**CA10 – Carbonic anhydrase-related protein 10 in Homo sapiens**

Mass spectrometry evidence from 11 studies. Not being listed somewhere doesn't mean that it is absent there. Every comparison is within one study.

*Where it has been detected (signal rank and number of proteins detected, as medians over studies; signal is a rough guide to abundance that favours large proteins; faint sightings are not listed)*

• aqueous humor | no. 640 of 1500 (2 studies, 630 to 640)
• cerebrospinal fluid | no. 720 of 1200 (5 studies, 590 to 980)
• cerebellum | no. 2300 of 3700 (1 study)
• prefrontal cortex | no. 5400 of 8500 (1 study)
• COR-L24 cells | no. 5700 of 8500 (1 study)

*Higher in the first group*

• human KOLF2.1J iPSCs differentiated into neurons in culture; day 14 of neuronal differentiation vs undifferentiated iPSCs: quantified only in day 14 (n=5)
• human KOLF2.1J iPSCs differentiated into neurons in culture; day 21 of neuronal differentiation vs undifferentiated iPSCs: quantified only in day 21 (n=5)
• human KOLF2.1J iPSCs differentiated into neurons in culture; day 28 of neuronal differentiation vs undifferentiated iPSCs: quantified only in day 28 (n=5)